**ZMO1173 (Translocation and assembly module TamB C-terminal domain-containing protein) in Zymomonas mobilis**

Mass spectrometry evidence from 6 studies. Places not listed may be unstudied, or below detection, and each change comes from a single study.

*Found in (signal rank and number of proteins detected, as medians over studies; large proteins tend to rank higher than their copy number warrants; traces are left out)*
- cultured cells	#710 of 1500 (6 studies, 680 to 820)

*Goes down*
- 25% hydrolysate vs minimal medium [Zymomonas mobilis ZM4 cultures grown anaerobically]: 1.5x (n=3)
- 50% hydrolysate vs minimal medium [Zymomonas mobilis ZM4 cultures grown anaerobically]: 1.8x (n=3)
- 100% hydrolysate vs minimal medium [Zymomonas mobilis ZM4 cultures grown anaerobically]: 2x (n=3)